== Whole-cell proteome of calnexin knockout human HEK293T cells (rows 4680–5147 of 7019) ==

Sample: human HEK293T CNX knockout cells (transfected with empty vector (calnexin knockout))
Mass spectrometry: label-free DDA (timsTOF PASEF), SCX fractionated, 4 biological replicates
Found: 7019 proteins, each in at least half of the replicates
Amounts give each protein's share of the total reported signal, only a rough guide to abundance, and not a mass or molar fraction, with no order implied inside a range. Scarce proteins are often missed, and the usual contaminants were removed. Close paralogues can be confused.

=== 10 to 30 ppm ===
ATP-binding cassette sub-family C member 4 (ABCC4); Tyrosine-protein kinase ABL2 (ABL2); Lysosomal acid phosphatase (ACP2); Medium-chain acyl-CoA ligase ACSF2, mitochondrial (ACSF2); Acetyl-coenzyme A synthetase, cytoplasmic (ACSS2); Actin maturation protease (ACTMAP); Actin-related protein 3B (ACTR3B/ACTR3C); Disintegrin and metalloproteinase domain-containing protein 10 (ADAM10); Double-stranded RNA-specific editase 1 (ADARB1); Cytosolic carboxypeptidase 1 (AGTPBP1); RAC-beta serine/threonine-protein kinase (AKT2); 5-aminolevulinate synthase, non-specific, mitochondrial (ALAS1); GDP-Man:Man(3)GlcNAc(2)-PP-Dol alpha-1,2-mannosyltransferase (ALG11); DNA oxidative demethylase ALKBH2 (ALKBH2); Alpha-ketoglutarate-dependent dioxygenase alkB homolog 3 (ALKBH3); Anaphase-promoting complex subunit 10 (ANAPC10); Protein angel homolog 1 (ANGEL1); Serine/threonine-protein phosphatase 6 regulatory ankyrin repeat subunit C (ANKRD52); tRNA endonuclease ANKZF1 (ANKZF1); Amyloid beta precursor like protein 2 (APLP2); Arf-GAP with Rho-GAP domain, ANK repeat and PH domain-containing protein 1 (ARAP1); Brefeldin A-inhibited guanine nucleotide-exchange protein 1 (ARFGEF1); Rho GTPase-activating protein 19 (ARHGAP19); Rho GTPase-activating protein 21 (ARHGAP21); AT-rich interactive domain-containing protein 3A (ARID3A); ARL14 effector protein (ARL14EP); Armadillo repeat-containing protein 8 (ARMC8); Armadillo-like helical domain-containing protein 3 (ARMH3); Aryl hydrocarbon receptor nuclear translocator (ARNT); Beta-arrestin-1 (ARRB1).
Arf-GAP with SH3 domain, ANK repeat and PH domain-containing protein 1 (ASAP1); Asparagine synthetase domain-containing protein 1 (ASNSD1); Autophagy-related protein 101 (ATG101); Cysteine protease ATG4C (ATG4C); Serine-protein kinase ATM (ATM); Polyamine-transporting ATPase 13A2 (ATP13A2); Attractin (ATRN); Axin-1 (AXIN1); Beta-1,4-galactosyltransferase 3 (B4GALT3); BBSome complex member BBS1 (BBS1); Branched-chain alpha-ketoacid dehydrogenase kinase (BCKDK); B-cell CLL/lymphoma 9 protein (BCL9); Dehydrogenase/reductase SDR family member 6 (BDH2); Bridge-like lipid transfer protein family member 3B (BLTP3B); Biorientation of chromosomes in cell division protein 1 (BOD1); BolA-like protein 1 (BOLA1); BLOC-1-related complex subunit 7 (BORCS7); Bromodomain-containing protein 1 (BRD1); Bromodomain-containing protein 4 (BRD4); Bromodomain-containing protein 9 (BRD9); Fanconi anemia group J protein (BRIP1); Bromodomain and PHD finger-containing protein 3 (BRPF3); UPF0688 protein C1orf174 (C1orf174); UPF0538 protein C2orf76 (C2orf76); Uncharacterized protein C9orf40 (C9orf40); CDK5 and ABL1 enzyme substrate 1 (CABLES1); Calcium-binding and coiled-coil domain-containing protein 2 (CALCOCO2); Calcium/calmodulin-dependent protein kinase type IV (CAMK4); CaM kinase-like vesicle-associated protein (CAMKV); Capping protein, Arp2/3 and myosin-I linker protein 2 (CARMIL2).
Caskin-2 (CASKIN2); Caspase-6 (CASP6); Caspase-8 (CASP8); Cytosolic arginine sensor for mTORC1 subunit 2 (CASTOR2); E3 SUMO-protein ligase CBX4 (CBX4); Chromobox protein homolog 8 (CBX8); Girdin (CCDC88A); Membrane cofactor protein (CD46); Cdc42 effector protein 4 (CDC42EP4); Cell division control protein 45 homolog (CDC45); Cell division cycle-associated protein 2 (CDCA2); Major centromere autoantigen B (CENPB); Centromere protein M (CENPM); Centromere protein V (CENPV); Centrin-3 (CETN3); MICOS complex subunit MIC25 (CHCHD6); Chromodomain-helicase-DNA-binding protein 1 (CHD1); Choline kinase alpha (CHKA); Cip1-interacting zinc finger protein (CIZ1); Claspin (CLSPN); Citramalyl-CoA lyase, mitochondrial (CLYBL); CCR4-NOT transcription complex subunit 11 (CNOT11); CCR4-NOT transcription complex subunit 7 (CNOT7); COMM domain-containing protein 2 (COMMD2); Ubiquinone biosynthesis O-methyltransferase, mitochondrial (COQ3); Cytochrome c oxidase assembly protein COX20, mitochondrial (COX20); Cyclic AMP-responsive element-binding protein 1 (CREB1); CREB-regulated transcription coactivator 3 (CRTC3); Alpha-catulin (CTNNAL1); Uncharacterized protein CXorf38 (CXorf38).
Cytochrome b5 reductase 4 (CYB5R4); Cysteine and histidine-rich protein 1 (CYHR1); Cytochrome P450 20A1 (CYP20A1); Diacylglycerol lipase-beta (DAGLB); DDB1- and CUL4-associated factor 16 (DCAF16); Phospholipase DDHD1 (DDHD1); Triacylglycerol hydrolase DDHD2 (DDHD2); Probable ATP-dependent RNA helicase DDX59 (DDX59); DENN domain-containing protein 10 (DENND10/DENND10P1); DEP domain-containing protein 7 (DEPDC7); Deoxyribose-phosphate aldolase (DERA); Diacylglycerol kinase eta (DGKH); Dehydrogenase/reductase SDR family member 11 (DHRS11); DIS3-like exonuclease 1 (DIS3L); DNA methyltransferase 1-associated protein 1 (DMAP1); Protein kintoun (DNAAF2); Dynamin-1 (DNM1); Deoxynucleotidyltransferase terminal-interacting protein 1 (DNTTIP1); Dedicator of cytokinesis protein 1 (DOCK1); Desmocollin-2 (DSC2); RNA/RNP complex-1-interacting phosphatase (DUSP11); Decapping and exoribonuclease protein (DXO); E2F-associated phosphoprotein (EAPP); Polycomb protein EED (EED); EH domain-containing protein 3 (EHD3); Peroxisomal bifunctional enzyme (EHHADH); ER membrane protein complex subunit 9 (EMC9); Cytosolic endo-beta-N-acetylglucosaminidase (ENGASE); Mitochondrial enolase superfamily member 1 (ENOSF1); Histone acetyltransferase p300 (EP300).
Bifunctional epoxide hydrolase 2 (EPHX2); DNA excision repair protein ERCC-1 (ERCC1); Glutamate-rich protein 1 (ERICH1); Persulfide dioxygenase ETHE1, mitochondrial (ETHE1); Envoplakin (EVPL); Exocyst complex component 6B (EXOC6B); Exostosin-like 2 (EXTL2); Acyl-CoA (8-3)-desaturase (FADS1); Protein FAM118A (FAM118A); Protein FAM234B (FAM234B); Phenylalanine--tRNA ligase, mitochondrial (FARS2); F-box/LRR-repeat protein 18 (FBXL18); F-box only protein 11 (FBXO11); F-box only protein 9 (FBXO9); F-BAR domain only protein 2 (FCHO2); FGFR1 oncogene partner 2 (FGFR1OP2); Four and a half LIM domains protein 3 (FHL3); Forkhead box protein J3 (FOXJ3); Forkhead box protein O1 (FOXO1); Forkhead box protein O3 (FOXO3); FAD-dependent oxidoreductase domain-containing protein 1 (FOXRED1); FYVE and coiled-coil domain-containing protein 1 (FYCO1); Transcription factor GATA-4 (GATA4); Transcription factor GATA-6 (GATA6); GTP cyclohydrolase 1 (GCH1); FAD-linked sulfhydryl oxidase ALR (GFER); Glutamine--fructose-6-phosphate aminotransferase [isomerizing] 2 (GFPT2); PDZ domain-containing protein GIPC3 (GIPC3); Transcriptional activator GLI3 (GLI3); Glucocorticoid modulatory element-binding protein 1 (GMEB1).
Guanine nucleotide-binding protein G(i) subunit alpha-1 (GNAI1); Guanine nucleotide-binding protein G(I)/G(S)/G(O) subunit gamma-12 (GNG12); Golgi membrane protein 1 (GOLM1); RAB6-interacting golgin (GORAB); G protein-coupled receptor kinase 6 (GRK6); General transcription factor IIH subunit 4 (GTF2H4); Beta-glucuronidase (GUSB); Histone H1.0 (H1-0); HAUS augmin-like complex subunit 4 (HAUS4); HEAT repeat-containing protein 5B (HEATR5B); Probable E3 ubiquitin-protein ligase HECTD4 (HECTD4); DNA helicase B (HELB); Probable E3 ubiquitin-protein ligase HERC4 (HERC4); Hypoxia-inducible factor 1-alpha inhibitor (HIF1AN); HIG1 domain family member 2A, mitochondrial (HIGD2A); Abasic site processing protein HMCES (HMCES); SWI/SNF-related matrix-associated actin-dependent regulator of chromatin subfamily E member 1-related (HMG20B); Homer protein homolog 1 (HOMER1); Homeobox and leucine zipper protein Homez (HOMEZ); Protein Hook homolog 1 (HOOK1); Homeobox protein Hox-B9 (HOXB9); Heat shock 70 kDa protein 12A (HSPA12A); Checkpoint protein HUS1 (HUS1); Hyccin (HYCC1); Inhibitor of Bruton tyrosine kinase (IBTK); Protein-S-isoprenylcysteine O-methyltransferase (ICMT); Interferon-related developmental regulator 1 (IFRD1); Intraflagellar transport protein 56 (IFT56); Intraflagellar transport protein 81 homolog (IFT81); Insulin-like growth factor 1 receptor (IGF1R).
Immunoglobulin superfamily member 8 (IGSF8); Interleukin-17 receptor A (IL17RA); Inhibitor of growth protein 2 (ING2); Inhibitor of growth protein 4 (ING4); INO80 complex subunit C (INO80C); Inositol polyphosphate 1-phosphatase (INPP1); Integrator complex subunit 11 (INTS11); Probable E3 ubiquitin-protein ligase IRF2BPL (IRF2BPL); Iron-sulfur cluster assembly 2 homolog, mitochondrial (ISCA2); Integrin alpha-2 (ITGA2); Integrin alpha-5 (ITGA5); Influenza virus NS1A-binding protein (IVNS1ABP); KAT8 regulatory NSL complex subunit 3 (KANSL3); BTB/POZ domain-containing protein KCTD6 (KCTD6); BTB/POZ domain-containing protein KCTD9 (KCTD9); Protein TALPID3 (KIAA0586); Kinesin-like protein KIF13B (KIF13B); Kinesin-like protein KIF1B (KIF1B); Kinesin-like protein KIF7 (KIF7); DNA/RNA-binding protein KIN17 (KIN); Krueppel-like factor 16 (KLF16); Histone-lysine N-methyltransferase 2A (KMT2A); Histone-lysine N-methyltransferase 2D (KMT2D); Lethal(3)malignant brain tumor-like protein 3 (L3MBTL3); EKC/KEOPS complex subunit LAGE3 (LAGE3); Laminin subunit gamma-1 (LAMC1); La-related protein 1B (LARP1B); Serine/threonine-protein kinase LATS1 (LATS1); Leukocyte receptor cluster member 1 (LENG1); Leukocyte receptor cluster member 8 (LENG8).
Protein LLP homolog (LLPH); Leucyl-cystinyl aminopeptidase (LNPEP); DISP complex protein LRCH3 (LRCH3); Leucine-rich repeat and calponin homology domain-containing protein 4 (LRCH4); Leucine-rich repeat-containing protein 20 (LRRC20); Core histone macro-H2A.1 (MACROH2A1); Membrane-associated guanylate kinase, WW and PDZ domain-containing protein 3 (MAGI3); Mastermind-like protein 1 (MAML1); Lysosomal alpha-mannosidase (MAN2B1); Glycoprotein endo-alpha-1,2-mannosidase-like protein (MANEAL); Mitogen-activated protein kinase kinase kinase 6 (MAP3K6); Microtubule-associated protein 9 (MAP9); Mitogen-activated protein kinase 8 (MAPK8); Serine/threonine-protein kinase greatwall (MASTL); MAU2 chromatid cohesion factor homolog (MAU2); Colorectal mutant cancer protein (MCC); Guanine nucleotide exchange factor DBS (MCF2L); Multiple coagulation factor deficiency protein 2 (MCFD2); Germinal-center associated nuclear protein (MCM3AP); Mapk-regulated corepressor-interacting protein 1 (MCRIP1); Midkine (MDK); Enoyl-[acyl-carrier-protein] reductase, mitochondrial (MECR); Maternal embryonic leucine zipper kinase (MELK); Menin (MEN1); rRNA N(6)-adenosine-methyltransferase METTL5 (METTL5); RNA-binding protein MEX3D (MEX3D); Mitofusin-1 (MFN1); E3 ubiquitin-protein ligase MGRN1 (MGRN1); Melanoma inhibitory activity protein 2 (MIA2); Calcium uptake protein 1, mitochondrial (MICU1).
MIF4G domain-containing protein (MIF4GD); MIT domain-containing protein 1 (MITD1); MAP kinase-interacting serine/threonine-protein kinase 1 (MKNK1); Meiotic nuclear division protein 1 homolog (MND1); Vacuolar fusion protein MON1 homolog B (MON1B); U3 small nucleolar ribonucleoprotein protein MPP10 (MPHOSPH10); Large ribosomal subunit protein uL14m (MRPL14); Small ribosomal subunit protein uS10m (MRPS10); Myocardin-related transcription factor B (MRTFB); Male-specific lethal 1 homolog (MSL1); Methionine-R-sulfoxide reductase B3 (MSRB3); Mdm2-binding protein (MTBP); Myotubularin (MTM1); Myotubularin-related protein 9 (MTMR9); Mitochondrial nucleoid-associated protein 1 (MTNAP1); Unconventional myosin-Ie (MYO1E); Unconventional myosin-IXb (MYO9B); Nuclear prelamin A recognition factor (NARF); Neurobeachin-like protein 1 (NBEAL1); Nuclear cap-binding protein subunit 3 (NCBP3); SH2/SH3 adapter protein NCK1 (NCK1); Nuclear receptor coactivator 1 (NCOA1); NADPH-dependent diflavin oxidoreductase 1 (NDOR1); Protein NDRG2 (NDRG2); E3 ubiquitin-protein ligase NEDD4-like (NEDD4L); Serine/threonine-protein kinase Nek4 (NEK4); Merlin (NF2); Nuclear factor of activated T-cells, cytoplasmic 3 (NFATC3); NF-kappa-B inhibitor epsilon (NFKBIE); Transcriptional repressor NF-X1 (NFX1).
Neuroguidin (NGDN); Neugrin (NGRN); NHS-like protein 1 (NHSL1); Nucleoside diphosphate kinase, mitochondrial (NME4); Nucleolar protein 6 (NOL6); RNA-binding protein Nova-1 (NOVA1); Nuclear receptor subfamily 2 group C member 1 (NR2C1); ADP-ribose glycohydrolase OARD1 (OARD1); Origin recognition complex subunit 6 (ORC6); Protein OSCP1 (OSCP1); OTU domain-containing protein 4 (OTUD4); Oxidoreductase NAD-binding domain-containing protein 1 (OXNAD1); p21-activated protein kinase-interacting protein 1 (PAK1IP1); PALM2-AKAP2 fusion protein (PALM2AKAP2); Protein PALS1 (PALS1); Pannexin-1 (PANX1); Poly(A) polymerase gamma (PAPOLG); Poly [ADP-ribose] polymerase 2 (PARP2); POZ-, AT hook-, and zinc finger-containing protein 1 (PATZ1); Propionyl-CoA carboxylase alpha chain, mitochondrial (PCCA); Prenylcysteine oxidase 1-like (PCYOX1L); 3-phosphoinositide-dependent protein kinase 1 (PDPK1/PDPK2P); Inactive tyrosine-protein kinase PEAK1 (PEAK1); Plasmanylethanolamine desaturase 1 (PEDS1); Geranylgeranyl transferase type-1 subunit beta (PGGT1B); Phagosome assembly factor 1 (PHAF1); Lysine-specific demethylase PHF2 (PHF2); PHD finger protein 23 (PHF23); Histone lysine demethylase PHF8 (PHF8); Phosphorylase b kinase gamma catalytic chain, liver/testis isoform (PHKG2).
Phosphatidylinositol N-acetylglucosaminyltransferase subunit A (PIGA); 1-phosphatidylinositol 3-phosphate 5-kinase (PIKFYVE); PIN2/TERF1-interacting telomerase inhibitor 1 (PINX1); Phosphatidylinositol 5-phosphate 4-kinase type-2 beta (PIP4K2B); Phosphatidylserine decarboxylase proenzyme, mitochondrial (PISD); Plakophilin-4 (PKP4); Pleckstrin homology domain-containing family A member 7 (PLEKHA7); GDP-fucose protein O-fucosyltransferase 2 (POFUT2); DNA-directed RNA polymerase I subunit RPA49 (POLR1E); DNA-directed RNA polymerase I subunit RPA12 (POLR1H); DNA-directed RNA polymerase III subunit RPC7 (POLR3G); Nuclear envelope pore membrane protein POM 121C (POM121C); Protein O-linked-mannose beta-1,4-N-acetylglucosaminyltransferase 2 (POMGNT2); Protein phosphatase 1E (PPM1E); Protein phosphatase 1 regulatory subunit 14C (PPP1R14C); Phostensin (PPP1R18); Protein phosphatase 1 regulatory subunit 21 (PPP1R21); Serine/threonine-protein phosphatase 2A 56 kDa regulatory subunit alpha isoform (PPP2R5A); Proline-rich protein 12 (PRR12); Presenilin-1 (PSEN1); Phosphatidylserine synthase 2 (PTDSS2); Tyrosine-protein phosphatase non-receptor type 14 (PTPN14); 6-pyruvoyl tetrahydrobiopterin synthase (PTS); Transcriptional regulator protein Pur-beta (PURB); Peroxidasin homolog (PXDN); R3H and coiled-coil domain-containing protein 1 (R3HCC1); Rab11 family-interacting protein 5 (RAB11FIP5); Ras-related protein Rab-39B (RAB39B); Guanine nucleotide exchange factor for Rab-3A (RAB3IL1); Cell cycle checkpoint protein RAD17 (RAD17).
DNA repair and recombination protein RAD54-like (RAD54L); Retinoic acid-induced protein 1 (RAI1); Ran-binding protein 10 (RANBP10); Rap guanine nucleotide exchange factor 6 (RAPGEF6); Probable arginine--tRNA ligase, mitochondrial (RARS2); Ras GTPase-activating protein nGAP (RASAL2); Retinoblastoma-like protein 1 (RBL1); Putative RNA-binding protein 15B (RBM15B); Probable RNA-binding protein 23 (RBM23); RNA-binding protein 45 (RBM45); RNA-binding protein 4B (RBM4B); Recombining binding protein suppressor of hairless (RBPJ); Receptor expression-enhancing protein 2 (REEP2); MHC class II regulatory factor RFX1 (RFX1); DNA-binding protein RFX7 (RFX7); DNA-binding protein RFXANK (RFXANK); Rhomboid domain-containing protein 2 (RHBDD2); Mitochondrial Rho GTPase 1 (RHOT1); RILP-like protein 1 (RILPL1); E3 ubiquitin-protein ligase RNF14 (RNF14); E3 ubiquitin-protein ligase RNF34 (RNF34); Putative RNA polymerase II subunit B1 CTD phosphatase RPAP2 (RPAP2); Ribosomal protein S6 kinase beta-2 (RPS6KB2); Ribosomal RNA-processing protein 7 homolog A (RRP7A); Serine/Arginine-related protein 53 (RSRC1); Reticulon-1 (RTN1); Protein RUFY3 (RUFY3); SAC3 domain-containing protein 1 (SAC3D1); Sal-like protein 1 (SALL1); Sterile alpha motif domain-containing protein 1 (SAMD1).
Sodium channel modifier 1 (SCNM1); Serine dehydratase-like (SDSL); Signal peptidase complex catalytic subunit SEC11C (SEC11C); Selenoprotein H (SELENOH); Selenoprotein M (SELENOM); SEC14 domain and spectrin repeat-containing protein 1 (SESTD1); Paired amphipathic helix protein Sin3b (SIN3B); NAD-dependent protein deacetylase sirtuin-3, mitochondrial (SIRT3); Sodium-dependent phosphate transporter 1 (SLC20A1); Mitochondrial ornithine transporter 1 (SLC25A15); Peroxisomal membrane protein PMP34 (SLC25A17); Mitochondrial thiamine pyrophosphate carrier (SLC25A19); Mitochondrial 2-oxodicarboxylate carrier (SLC25A21); Mitochondrial outer membrane protein SLC25A46 (SLC25A46); Solute carrier family 26 member 6 (SLC26A6); Long-chain fatty acid transport protein 2 (SLC27A2); Mothers against decapentaplegic homolog 1 (SMAD1); Mothers against decapentaplegic homolog 2 (SMAD2); N-lysine methyltransferase SMYD2 (SMYD2); Vinexin (SORBS3); Sperm surface protein Sp17 (SPA17); Spermatogenesis-associated serine-rich protein 2 (SPATS2); SPATS2-like protein (SPATS2L); Spatacsin (SPG11); Speckle-type POZ protein (SPOP); DNA-dependent metalloprotease SPRTN (SPRTN); SPRY domain-containing protein 7 (SPRYD7); Helicase SRCAP (SRCAP); SLIT-ROBO Rho GTPase-activating protein 2 (SRGAP2); Cohesin subunit SA-1 (STAG1).
Metalloreductase STEAP3 (STEAP3); Stomatin (STOM); Syntaxin-2 (STX2); Syntaxin-binding protein 4 (STXBP4); Sulfotransferase 1A1 (SULT1A1/SULT1A2); Transcription initiation protein SPT3 homolog (SUPT3H); Transcriptional adapter 3 (TADA3); Transcription initiation factor TFIID subunit 4 (TAF4); Transcription initiation factor TFIID subunit 6 (TAF6); Transcription initiation factor TFIID subunit 7 (TAF7); Protein TANC1 (TANC1); TRAF family member-associated NF-kappa-B activator (TANK); Threonine--tRNA ligase 2, cytoplasmic (TARS3); Protein TASOR 2 (TASOR2); Deoxyribonuclease TATDN3 (TATDN3); Probable tRNA(His) guanylyltransferase (THG1L); Rho guanine nucleotide exchange factor TIAM1 (TIAM1); Transmembrane protein 161A (TMEM161A); Transmembrane protein 230 (TMEM230); Cell cycle control protein 50A (TMEM30A); Transmembrane protein 87A (TMEM87A); Thiol S-methyltransferase TMT1A (TMT1A); Transmembrane and ubiquitin-like domain-containing protein 1 (TMUB1); Mitochondrial import receptor subunit TOM6 homolog (TOMM6); Tubulin polymerization-promoting protein family member 3 (TPPP3); Tumor protein p63-regulated gene 1-like protein (TPRG1L); Trafficking protein particle complex subunit 10 (TRAPPC10); E3 ubiquitin-protein ligase TRIM11 (TRIM11); E3 ubiquitin-protein ligase TRIM21 (TRIM21); E3 ubiquitin-protein ligase TRIM47 (TRIM47).
tRNA (adenine(58)-N(1))-methyltransferase, mitochondrial (TRMT61B); Mitochondrial tRNA-specific 2-thiouridylase 1 (TRMU); TSC22 domain family protein 1 (TSC22D1); TSC22 domain family protein 3 (TSC22D3); 18S rRNA aminocarboxypropyltransferase (TSR3); Tetratricopeptide repeat protein 17 (TTC17); Tetratricopeptide repeat protein 19, mitochondrial (TTC19); E3 ubiquitin-protein ligase TTC3 (TTC3); Speckle targeted PIP5K1A-regulated poly(A) polymerase (TUT1); tRNA wybutosine-synthesizing protein 3 homolog (TYW3); Ubiquitin-conjugating enzyme E2 R2 (UBE2R2); E3 ubiquitin-protein ligase UBR1 (UBR1); UBX domain-containing protein 8 (UBXN8); Uridine-cytidine kinase 1 (UCK1); Ubiquitin-conjugating enzyme E2 variant 3 (UEVLD); UDP-glucose:glycoprotein glucosyltransferase 2 (UGGT2); Up-regulator of cell proliferation (URGCP); U3 small nucleolar RNA-associated protein 6 homolog (UTP6); von Hippel-Lindau disease tumor suppressor (VHL); Serine/threonine-protein kinase VRK2 (VRK2); WW domain-binding protein 4 (WBP4); WD repeat-containing protein 13 (WDR13); WD repeat-containing protein 54 (WDR54); WD repeat-containing protein 81 (WDR81); WD repeat-containing protein 89 (WDR89); WD repeat-containing protein 91 (WDR91); WD repeat, SAM and U-box domain-containing protein 1 (WDSUB1); WD and tetratricopeptide repeats protein 1 (WDTC1); Wolframin (WFS1); Serine/threonine-protein kinase WNK3 (WNK3).
NEDD4-like E3 ubiquitin-protein ligase WWP1 (WWP1); DNA repair protein complementing XP-A cells (XPA); Solute carrier family 53 member 1 (XPR1); YEATS domain-containing protein 2 (YEATS2); Zinc finger CCHC-type and RNA-binding motif-containing protein 1 (ZCRB1); DBF4-type zinc finger-containing protein 2 (ZDBF2); Palmitoyltransferase ZDHHC20 (ZDHHC20); AN1-type zinc finger protein 5 (ZFAND5); Zinc finger homeobox protein 4 (ZFHX4); E3 ubiquitin-protein ligase ZFP91 (ZFP91); Zinc finger protein ZIC 2 (ZIC2); Zinc finger protein with KRAB and SCAN domains 1 (ZKSCAN1); Zinc finger MIZ domain-containing protein 1 (ZMIZ1); Zinc finger protein 143 (ZNF143); Zinc finger protein 195 (ZNF195); Zinc finger protein 267 (ZNF267); Zinc finger protein 768 (ZNF768); Protein zwilch homolog (ZWILCH).